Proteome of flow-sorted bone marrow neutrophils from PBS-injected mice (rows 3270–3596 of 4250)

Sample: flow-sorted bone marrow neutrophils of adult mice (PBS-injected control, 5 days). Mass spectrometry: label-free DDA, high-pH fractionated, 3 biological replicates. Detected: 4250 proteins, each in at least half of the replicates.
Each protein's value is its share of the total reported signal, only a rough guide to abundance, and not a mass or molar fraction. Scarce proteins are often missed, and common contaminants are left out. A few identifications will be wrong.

Reticulocalbin-1 (Rcn1): 10 ppm; Intermembrane lipid transfer protein VPS13A (Vps13a): 10 ppm; NADH dehydrogenase [ubiquinone] iron-sulfur protein 8, mitochondrial (Ndufs8): 10 ppm; BAG family molecular chaperone regulator 5 (Bag5): 10 ppm; Zinc finger CCCH domain-containing protein 13 (Zc3h13): 10 ppm; Signal transducer and activator of transcription 5A (Stat5a): 10 ppm; Uncharacterized protein FLJ45252 homolog (Q6PIU9): 9.9 ppm; Cell growth-regulating nucleolar protein (Lyar): 9.9 ppm; Palmitoyltransferase ZDHHC20 (Zdhhc20): 9.9 ppm; UDP-N-acetylhexosamine pyrophosphorylase (Uap1): 9.9 ppm; Immediate early response 3-interacting protein 1 (Ier3ip1): 9.8 ppm; Lysophosphatidic acid phosphatase type 6 (Acp6): 9.8 ppm; COP9 signalosome complex subunit 7a (Cops7a): 9.8 ppm; DNA repair protein XRCC1 (Xrcc1): 9.8 ppm; NEDD4-like E3 ubiquitin-protein ligase WWP2 (Wwp2): 9.8 ppm; Deoxynucleotidyltransferase terminal-interacting protein 2 (Dnttip2): 9.8 ppm; Inositol polyphosphate 5-phosphatase OCRL (Ocrl): 9.8 ppm; Nuclear factor NF-kappa-B p100 subunit (Nfkb2): 9.8 ppm; RNA polymerase II-associated protein 3 (Rpap3): 9.8 ppm; Spastin (Spast): 9.8 ppm; Nuclear respiratory factor 1 (Nrf1): 9.7 ppm; Signal transducing adapter molecule 1 (Stam): 9.7 ppm; DDB1- and CUL4-associated factor 7 (Dcaf7): 9.7 ppm; WD repeat-containing protein 76 (Wdr76): 9.7 ppm; Serine/threonine-protein kinase RIO1 (Riok1): 9.7 ppm; Prefoldin subunit 1 (Pfdn1): 9.7 ppm; Tetratricopeptide repeat protein 7A (Ttc7a): 9.7 ppm; Enhancer of rudimentary homolog (Erh): 9.7 ppm; Sentrin-specific protease 7 (Senp7): 9.7 ppm.
Phosphatidylinositol 4-phosphate 3-kinase C2 domain-containing subunit alpha (Pik3c2a): 9.7 ppm; TNF receptor-associated factor 2 (Traf2): 9.7 ppm; N-acetyllactosaminide beta-1,3-N-acetylglucosaminyltransferase 2 (B3GNT2): 9.7 ppm; Biogenesis of lysosome-related organelles complex 1 subunit 3 (Bloc1s3): 9.7 ppm; E3 ubiquitin-protein ligase NEDD4-like (Nedd4l): 9.7 ppm; Dynein light chain 1, cytoplasmic (Dynll1): 9.6 ppm; Pre-mRNA cleavage complex 2 protein Pcf11 (Pcf11): 9.6 ppm; Syntaxin-8 (Stx8): 9.6 ppm; Ornithine aminotransferase, mitochondrial (Oat): 9.6 ppm; Phosphatidylinositol 4-phosphate 5-kinase type-1 gamma (Pip5k1c): 9.6 ppm; N-acylneuraminate-9-phosphatase (Nanp): 9.6 ppm; DENN domain-containing protein 4C (Dennd4c): 9.6 ppm; Alpha-1,6-mannosyl-glycoprotein 2-beta-N-acetylglucosaminyltransferase (Mgat2): 9.6 ppm; Protein-associating with the carboxyl-terminal domain of ezrin (Scyl3): 9.5 ppm; 3'-5' exoribonuclease HELZ2 (Helz2): 9.5 ppm; SUN domain-containing protein 1 (Sun1): 9.5 ppm; Retinal rod rhodopsin-sensitive cGMP 3',5'-cyclic phosphodiesterase subunit delta (Pde6d): 9.5 ppm; Chromodomain-helicase-DNA-binding protein 8 (Chd8): 9.5 ppm; E3 ubiquitin-protein ligase RING2 (Rnf2): 9.5 ppm; Round spermatid basic protein 1-like (Rsbn1l): 9.5 ppm; Diacylglycerol kinase alpha (Dgka): 9.5 ppm; RING finger protein unkempt homolog (Unk): 9.5 ppm; CCR4-NOT transcription complex subunit 9 (Cnot9): 9.5 ppm; COP9 signalosome complex subunit 8 (Cops8): 9.5 ppm; Transmembrane channel-like protein 8 (Tmc8): 9.5 ppm; Transcription factor Sp2 (Sp2): 9.5 ppm; NADH dehydrogenase [ubiquinone] iron-sulfur protein 5 (Ndufs5): 9.4 ppm; Zinc finger matrin-type protein 2 (Zmat2): 9.4 ppm; Poly [ADP-ribose] polymerase 1 (Parp1): 9.4 ppm.
Serine protease 57 (Prss57): 9.4 ppm; Splicing factor, arginine/serine-rich 19 (Scaf1): 9.4 ppm; Guanine nucleotide exchange factor MSS4 (Rabif): 9.4 ppm; NADH dehydrogenase [ubiquinone] 1 alpha subcomplex subunit 8 (Ndufa8): 9.4 ppm; C-type lectin domain family 2 member D (Clec2d): 9.4 ppm; Adaptin ear-binding coat-associated protein 1 (Necap1): 9.4 ppm; L-selectin (Sell): 9.4 ppm; NAD(P)H-hydrate epimerase (Naxe): 9.3 ppm; TATA box-binding protein-like 1 (Tbpl1): 9.3 ppm; 4'-phosphopantetheine phosphatase (Pank4): 9.3 ppm; X-ray repair cross-complementing protein 6 (Xrcc6): 9.3 ppm; Cytoplasmic tRNA 2-thiolation protein 2 (Ctu2): 9.3 ppm; Proline-, glutamic acid- and leucine-rich protein 1 (Pelp1): 9.3 ppm; Immunity-related GTPase family M protein 1 (Irgm1): 9.3 ppm; ADP-ribosylation factor-binding protein GGA3 (Gga3): 9.3 ppm; Interleukin-1 receptor type 2 (Il1r2): 9.3 ppm; OTU domain-containing protein 4 (Otud4): 9.2 ppm; Zinc finger protein ZPR1 (Zpr1): 9.2 ppm; 1-phosphatidylinositol 3-phosphate 5-kinase (Pikfyve): 9.2 ppm; SID1 transmembrane family member 2 (Sidt2): 9.2 ppm; E3 ubiquitin-protein ligase RNF13 (Rnf13): 9.2 ppm; Target of EGR1 protein 1 (Toe1): 9.2 ppm; Tyrosyl-DNA phosphodiesterase 1 (Tdp1): 9.2 ppm; Recombining binding protein suppressor of hairless (Rbpj): 9.2 ppm; Protein PAT1 homolog 1 (Patl1): 9.1 ppm; Papillary Renal Cell carcinoma (Translocation-associated) (Prcc): 9.1 ppm; ADP-ribosylation factor GTPase-activating protein 3 (Arfgap3): 9.1 ppm; Histone H2A type 2-A (Hist2h2aa1/H2ac20): 9.1 ppm; E3 ubiquitin-protein ligase AMFR (Amfr): 9.1 ppm.
Lysophospholipid acyltransferase LPCAT4 (Lpcat4): 9.1 ppm; Transforming acidic coiled-coil-containing protein 1 (Tacc1): 9.1 ppm; Actin-related protein 5 (Actr5): 9.1 ppm; Ferritin heavy chain (Fth1): 9.1 ppm; Cytochrome c oxidase subunit 5A, mitochondrial (Cox5a): 9 ppm; DNA primase small subunit (Prim1): 9 ppm; Thromboxane-A synthase (Tbxas1): 9 ppm; SWI/SNF-related matrix-associated actin-dependent regulator of chromatin subfamily A-like protein 1 (Smarcal1): 9 ppm; DNA-binding protein SATB1 (Satb1): 9 ppm; Interferon-induced helicase C domain-containing protein 1 (Ifih1): 9 ppm; Double-strand break repair protein MRE11 (Mre11): 9 ppm; Conserved oligomeric Golgi complex subunit 8 (Cog8): 9 ppm; General transcription factor IIE subunit 2 (Gtf2e2): 9 ppm; Ribosomal oxygenase 2 (Riox2): 9 ppm; Peptidyl-prolyl cis-trans isomerase-like 3 (Ppil3): 9 ppm; Probable ATP-dependent RNA helicase DDX20 (Ddx20): 9 ppm; Magnesium-dependent phosphatase 1 (Mdp1): 8.9 ppm; Beclin-1 (Becn1): 8.9 ppm; Selenoprotein F (Selenof): 8.9 ppm; Pre-mRNA-processing factor 39 (Prpf39): 8.9 ppm; WD repeat and HMG-box DNA-binding protein 1 (Wdhd1): 8.9 ppm; F-box only protein 3 (Fbxo3): 8.9 ppm; PDZ domain-containing protein GIPC1 (Gipc1): 8.9 ppm; ADP/ATP translocase 1 (Slc25a4): 8.9 ppm; NF-kappa-B inhibitor-interacting Ras-like protein 2 (Nkiras2): 8.8 ppm; Ubiquitin carboxyl-terminal hydrolase MINDY-2 (Mindy2): 8.8 ppm; Ribosomal protein S6 kinase beta-2 (Rps6kb2): 8.8 ppm; NADPH:adrenodoxin oxidoreductase, mitochondrial (Fdxr): 8.8 ppm; PHD finger protein 10 (Phf10): 8.8 ppm.
Importin-11 (Ipo11): 8.8 ppm; MICOS complex subunit Mic27 (Apool): 8.8 ppm; Lariat debranching enzyme (Dbr1): 8.8 ppm; Ribosome quality control complex subunit NEMF (Nemf): 8.8 ppm; NTF2-related export protein 1 (Nxt1/Nxt2): 8.8 ppm; NFU1 iron-sulfur cluster scaffold homolog, mitochondrial (Nfu1): 8.8 ppm; CMRF35-like molecule 7 (Cd300lb): 8.8 ppm; Ubiquitin-conjugating enzyme E2 R1 (Cdc34): 8.8 ppm; Ubiquitin carboxyl-terminal hydrolase 3 (Usp3): 8.8 ppm; Steryl-sulfatase (Sts): 8.7 ppm; E3 ubiquitin-protein ligase TRIM56 (Trim56): 8.7 ppm; Ubiquitin-like protein ISG15 (Isg15): 8.7 ppm; Lon protease homolog 2, peroxisomal (Lonp2): 8.7 ppm; Guanine nucleotide-binding protein-like 1 (Gnl1): 8.7 ppm; AP-1 complex subunit gamma-like 2 (Ap1g2): 8.7 ppm; Endonuclease/exonuclease/phosphatase family domain-containing protein 1 (Eepd1): 8.7 ppm; GPALPP motifs-containing protein 1 (Gpalpp1): 8.7 ppm; Mitogen-activated protein kinase kinase kinase 7 (Map3k7): 8.7 ppm; 2-iminobutanoate/2-iminopropanoate deaminase (Rida): 8.7 ppm; Complement C1r subcomponent-like protein (C1rl): 8.7 ppm; Polycomb protein Suz12 (Suz12): 8.6 ppm; Prostaglandin E synthase 2 (Ptges2): 8.6 ppm; B-cell lymphoma/leukemia 10 (Bcl10): 8.6 ppm; Ribonuclease H2 subunit C (Rnaseh2c): 8.6 ppm; Charged multivesicular body protein 6 (Chmp6): 8.6 ppm; Glucocorticoid modulatory element-binding protein 2 (Gmeb2): 8.6 ppm; Rab5 GDP/GTP exchange factor (Rabgef1): 8.6 ppm; TAF15 RNA polymerase II, TATA box binding protein (TBP)-associated factor (Taf15): 8.6 ppm; Armadillo-like helical domain-containing protein 3 (Armh3): 8.6 ppm.
Mannosyl-oligosaccharide 1,2-alpha-mannosidase IA (Man1a1): 8.5 ppm; Male-specific lethal 1 homolog (Msl1): 8.5 ppm; Serine/threonine-protein kinase Chk2 (Chek2): 8.5 ppm; Lysine-specific demethylase 6B (Kdm6b): 8.5 ppm; NPC intracellular cholesterol transporter 1 (Npc1): 8.5 ppm; Cyclin-dependent kinase 6 (Cdk6): 8.5 ppm; F-box only protein 6 (Fbxo6): 8.5 ppm; PEST proteolytic signal-containing nuclear protein (Pcnp): 8.5 ppm; E3 ubiquitin-protein ligase TRIM21 (Trim21): 8.5 ppm; DNA/RNA-binding protein KIN17 (Kin): 8.5 ppm; Signal recognition particle 9 kDa protein (Srp9): 8.5 ppm; Inositol 1,4,5-trisphosphate-gated calcium channel ITPR1 (Itpr1): 8.5 ppm; Zinc finger protein 512 (Znf512): 8.5 ppm; Vesicle transport protein USE1 (Use1): 8.4 ppm; Carnitine O-acetyltransferase (Crat): 8.4 ppm; Bridge-like lipid transfer protein family member 1 (Bltp1): 8.4 ppm; CCR4-NOT transcription complex subunit 11 (Cnot11): 8.4 ppm; Transmembrane 9 superfamily member 1 (Tm9sf1): 8.4 ppm; Rho guanine nucleotide exchange factor TIAM1 (Tiam1): 8.4 ppm; Very-long-chain (3R)-3-hydroxyacyl-CoA dehydratase 4 (Hacd4): 8.4 ppm; Anaphase-promoting complex subunit 2 (Anapc2): 8.4 ppm; Importin subunit alpha-7 (Kpna6): 8.4 ppm; RNA-binding protein FXR2 (Fxr2): 8.4 ppm; Phosphatase and actin regulator 4 (Phactr4): 8.4 ppm; Mediator of RNA polymerase II transcription subunit 1 (Med1): 8.3 ppm; Nucleoplasmin-3 (Npm3): 8.3 ppm; Integrator complex subunit 6 (Ints6): 8.3 ppm; ATP-dependent RNA helicase DHX8 (Dhx8): 8.3 ppm; DENN domain-containing protein 1B (Dennd1b): 8.3 ppm.
Protein FAM177A1 (Fam177a1): 8.3 ppm; Protein-glucosylgalactosylhydroxylysine glucosidase (Pgghg): 8.3 ppm; Protein FAM91A1 (Fam91a1): 8.3 ppm; Transient receptor potential cation channel subfamily V member 2 (Trpv2): 8.3 ppm; COMM domain-containing protein 3 (Commd3): 8.2 ppm; Ubiquitin-conjugating enzyme E2 variant 3 (Uevld): 8.2 ppm; Nuclear transport factor 2 (Nutf2): 8.2 ppm; Bromodomain adjacent to zinc finger domain protein 2B (Baz2b): 8.2 ppm; Kelch-like ECH-associated protein 1 (Keap1): 8.2 ppm; PITH domain-containing protein 1 (Pithd1): 8.2 ppm; Lysine-specific demethylase 2A (Kdm2a): 8.2 ppm; Zinc finger protein 652 (Znf652): 8.1 ppm; Cytochrome b5 type B (Cyb5b): 8.1 ppm; Mitochondrial Rho GTPase 1 (Rhot1): 8.1 ppm; DmX-like protein 1 (Dmxl1): 8.1 ppm; Heme A synthase COX15 (Cox15): 8.1 ppm; UBX domain-containing protein 4 (Ubxn4): 8.1 ppm; Serine/threonine-protein kinase SIK3 (Sik3): 8.1 ppm; Histone lysine demethylase PHF8 (Phf8): 8.1 ppm; Mediator of RNA polymerase II transcription subunit 23 (Med23): 8.1 ppm; 3'-5' RNA helicase YTHDC2 (Ythdc2): 8.1 ppm; Arf-GAP domain and FG repeat-containing protein 2 (Agfg2): 8.1 ppm; Signal transducer and activator of transcription 4 (Stat4): 8.1 ppm; E3 ubiquitin-protein ligase rififylin (Rffl): 8 ppm; Protein zyg-11 homolog B (Zyg11b): 8 ppm; Torsin-1B (Tor1b): 8 ppm; Lambda-crystallin homolog (Cryl1): 8 ppm; Calcium/calmodulin-dependent protein kinase type 1 (Camk1): 8 ppm; Paired amphipathic helix protein Sin3b (Sin3b): 8 ppm.
Insulin-like growth factor 1 receptor (Igf1r): 8 ppm; Myelin basic protein (Mbp): 8 ppm; Fibroleukin (Fgl2): 8 ppm; Choline/ethanolamine kinase (Chkb): 8 ppm; Proteasome inhibitor PI31 subunit (Psmf1): 8 ppm; Heparan N-sulfatase (Sgsh): 8 ppm; PHD finger protein 3 (Phf3): 8 ppm; UV excision repair protein RAD23 homolog A (Rad23a): 7.9 ppm; Palmitoyl-protein thioesterase ABHD10, mitochondrial (Abhd10): 7.9 ppm; Germinal-center associated nuclear protein (Mcm3ap): 7.9 ppm; DnaJ homolog subfamily C member 1 (Dnajc1): 7.9 ppm; Coiled-coil domain-containing protein 167 (Ccdc167): 7.9 ppm; Ribonuclease P protein subunit p30 (Rpp30): 7.9 ppm; N-alpha-acetyltransferase 35, NatC auxiliary subunit (Naa35): 7.9 ppm; Interleukin-18 receptor 1 (Il18r1): 7.9 ppm; Golgin subfamily A member 4 (Golga4): 7.9 ppm; STE20-related kinase adapter protein alpha (Strada): 7.9 ppm; Pre-mRNA-splicing factor 18 (Prpf18): 7.9 ppm; Paired immunoglobulin-like type 2 receptor beta (Pilrb): 7.9 ppm; Protein odr-4 homolog (Odr4): 7.9 ppm; WD repeat and FYVE domain-containing protein 2 (Wdfy2): 7.9 ppm; Gamma-glutamylcyclotransferase (Ggct): 7.9 ppm; CDP-diacylglycerol--glycerol-3-phosphate 3-phosphatidyltransferase, mitochondrial (Pgs1): 7.9 ppm; Zinc finger C3HC-type protein 1 (Zc3hc1): 7.9 ppm; Centromere protein Q (Cenpq): 7.8 ppm; Solute carrier family 38 member 10 (Slc38a10): 7.8 ppm; F-box only protein 30 (Fbxo30): 7.8 ppm; Cytotoxic granule associated RNA binding protein TIA1 (Tia1): 7.8 ppm; Torsin-1A-interacting protein 2 (Tor1aip2): 7.8 ppm.
X-ray repair cross-complementing protein 5 (Xrcc5): 7.8 ppm; Lysosomal dipeptide transporter MFSD1 (Mfsd1): 7.8 ppm; N-acetyltaurine hydrolase (Pter): 7.8 ppm; Proline-rich protein 14 (Prr14): 7.8 ppm; RalA-binding protein 1 (Ralbp1): 7.8 ppm; SH3KBP1-binding protein 1 (Shkbp1): 7.7 ppm; Charged multivesicular body protein 7 (Chmp7): 7.7 ppm; Pyridoxine-5'-phosphate oxidase (Pnpo): 7.7 ppm; Leukocyte-specific transcript 1 protein (Lst1): 7.7 ppm; THAP domain-containing protein 11 (Thap11): 7.7 ppm; Interferon alpha/beta receptor 2 (Ifnar2): 7.7 ppm; Transmembrane protein 11, mitochondrial (Tmem11): 7.7 ppm; Mitogen-activated protein kinase kinase kinase 4 (Map3k4): 7.7 ppm; F-box only protein 38 (Fbxo38): 7.7 ppm; Leukocyte surface antigen CD47 (Cd47): 7.6 ppm; Lymphokine-activated killer T-cell-originated protein kinase (Pbk): 7.6 ppm; Cyclin-dependent kinase 1 (Cdk1): 7.6 ppm; Killer cell lectin-like receptor 2 (Klra2): 7.5 ppm; Deoxynucleotidyltransferase terminal-interacting protein 1 (Dnttip1): 7.5 ppm; Threonine--tRNA ligase 2, cytoplasmic (Tars3): 7.5 ppm; E3 ubiquitin-protein ligase synoviolin (Syvn1): 7.5 ppm; Type 2 phosphatidylinositol 4,5-bisphosphate 4-phosphatase (Pip4p2): 7.5 ppm; Ankyrin repeat and LEM domain-containing protein 2 (Ankle2): 7.5 ppm; Carboxyl-terminal PDZ ligand of neuronal nitric oxide synthase protein (Nos1ap): 7.5 ppm; DExD/H box helicase 60 (Ddx60): 7.5 ppm; Ubiquitin thioesterase otulin (Otulin): 7.5 ppm; Serine incorporator 3 (Serinc3): 7.4 ppm; Ankyrin repeat domain-containing protein SOWAHC (Sowahc): 7.4 ppm; RING finger protein 214 (Rnf214): 7.4 ppm.
Small glutamine-rich tetratricopeptide repeat-containing protein alpha (Sgta): 7.4 ppm; Mediator of RNA polymerase II transcription subunit 24 (Med24): 7.4 ppm; Serine/threonine-protein kinase haspin (Haspin): 7.4 ppm; Cannabinoid receptor 2 (Cnr2): 7.4 ppm; Interferon regulatory factor 9 (Irf9): 7.4 ppm; Palmitoyltransferase ZDHHC3 (Zdhhc3): 7.4 ppm; Nuclear speckle splicing regulatory protein 1 (Nsrp1): 7.4 ppm; Transforming growth factor beta-1 proprotein (Tgfb1): 7.4 ppm; Ragulator complex protein LAMTOR2 (Lamtor2): 7.4 ppm; Glioma pathogenesis-related protein 1 (Glipr1): 7.4 ppm; WASH complex subunit 1 (Washc1): 7.4 ppm; Ribosomal RNA processing protein 1 homolog B (Rrp1b): 7.4 ppm; Lipopolysaccharide-responsive and beige-like anchor protein (Lrba): 7.4 ppm; Phospholipid scramblase 3 (Plscr3): 7.4 ppm; Coiled-coil domain-containing protein R3HCC1L (R3hcc1l): 7.3 ppm; General transcription factor 3C polypeptide 4 (Gtf3c4): 7.3 ppm; Protein unc-119 homolog B (Unc119b): 7.3 ppm; DNA replication ATP-dependent helicase/nuclease DNA2 (Dna2): 7.3 ppm; Dual adapter for phosphotyrosine and 3-phosphotyrosine and 3-phosphoinositide (Dapp1): 7.3 ppm; Sialidase-1 (Neu1): 7.3 ppm; GRB10-interacting GYF protein 1 (Gigyf1): 7.3 ppm; Splicing factor 3B subunit 6 (Sf3b6): 7.3 ppm; Serine hydrolase-like protein (Serhl): 7.3 ppm; Pyruvate dehydrogenase protein X component, mitochondrial (Pdhx): 7.3 ppm; Protein deacetylase HDAC6 (Hdac6): 7.3 ppm; Rho-related GTP-binding protein RhoF (Rhof): 7.3 ppm; Desmoplakin (Dsp): 7.3 ppm; Centrosome-associated protein 350 (Cep350): 7.3 ppm; Ubiquitin domain-containing protein UBFD1 (Ubfd1): 7.3 ppm.
Integrator complex subunit 11 (Ints11): 7.3 ppm; Fructose-2,6-bisphosphatase TIGAR (Tigar): 7.3 ppm; ATP-dependent clpX-like chaperone, mitochondrial (Clpx): 7.3 ppm; Serine/threonine-protein kinase N2 (Pkn2): 7.2 ppm; Guanylate-binding protein 2 (Gbp2): 7.2 ppm; C-type lectin domain family 10 member A (Clec10a): 7.2 ppm; Upstream stimulatory factor 2 (Usf2): 7.2 ppm; Ubiquitin carboxyl-terminal hydrolase MINDY-3 (Mindy3): 7.2 ppm; ADP-ribosylation factor-like protein 2 (Arl2): 7.2 ppm; Transcription factor Sp3 (Sp3): 7.2 ppm; Remodeling and spacing factor 1 (Rsf1): 7.2 ppm; EKC/KEOPS complex subunit Tp53rkb (Tp53rkb): 7.2 ppm; Integrator complex subunit 12 (Ints12): 7.2 ppm; Ras-related protein Rab-7L1 (Rab29): 7.1 ppm; Polyprenal reductase (Srd5a3): 7.1 ppm; Bromodomain PHD finger transcription factor (Bptf): 7.1 ppm; Serine/threonine-protein kinase STK11 (Stk11): 7.1 ppm; Protein mono-ADP-ribosyltransferase PARP4 (Parp4): 7.1 ppm; TBC domain-containing protein kinase-like protein (Tbck): 7.1 ppm; Metastasis-associated protein MTA1 (Mta1): 7.1 ppm; Bifunctional methylenetetrahydrofolate dehydrogenase/cyclohydrolase, mitochondrial (Mthfd2): 7.1 ppm; Leucine-rich repeat and calponin homology domain-containing protein 1 (Lrch1): 7.1 ppm; Coiled-coil domain-containing protein 125 (Ccdc125): 7.1 ppm; NADH dehydrogenase [ubiquinone] iron-sulfur protein 7, mitochondrial (Ndufs7): 7.1 ppm; Zinc finger protein 22 (Znf22): 7.1 ppm; Mitochondrial import inner membrane translocase subunit Tim17-B (Timm17b): 7.1 ppm; Synergin gamma (Synrg): 7.1 ppm; Breast cancer metastasis-suppressor 1 homolog (Brms1): 7 ppm; UDP-N-acetylglucosamine--dolichyl-phosphate N-acetylglucosaminephosphotransferase (Dpagt1): 7 ppm.
Mitogen-activated protein kinase kinase kinase 15 (Map3k15): 7 ppm; Integrator complex subunit 14 (Ints14): 7 ppm; Glutathione hydrolase 5 proenzyme (Ggt5): 7 ppm; Endoplasmic reticulum-Golgi intermediate compartment protein 1 (Ergic1): 7 ppm; Formin-binding protein 4 (Fnbp4): 7 ppm; NudC domain-containing protein 3 (Nudcd3): 7 ppm; Dual specificity protein phosphatase 6 (Dusp6): 7 ppm; Ras-related protein Rab-28 (Rab28): 7 ppm.